OSBPL1A, Oxysterol-binding protein, Sus scrofa

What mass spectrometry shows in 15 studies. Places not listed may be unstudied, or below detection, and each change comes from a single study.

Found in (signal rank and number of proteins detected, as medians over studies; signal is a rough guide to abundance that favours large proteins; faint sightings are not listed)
- cerebral cortex [#1100 of 4600 (1 study)]
- liver [#1300 of 3700 (2 studies, 1200 to 1400)]
- stomach pylorus [#1300 of 3000 (1 study)]
- duodenum [#1400 of 3500 (1 study)]
- caudate nucleus [#1800 of 5100 (1 study)]
- kidney [#1500 of 3300 (1 study)]
- skeletal muscle [#1600 of 3000 (1 study)]
- lung [#2900 of 6100 (1 study)]
- lung [#2800 of 4600 (1 study)]
- pituitary gland [#3500 of 6400 (1 study)]
- longissimus dorsi muscle [#3400 of 5100 (1 study)]
- right ventricle [#3400 of 5000 (1 study)]
- endometrium [#3500 of 5100 (1 study)]
- pancreas [#4100 of 6500 (2 studies, 3700 to 4400)]
- anterior pituitary cells [#4400 of 6400 (1 study)]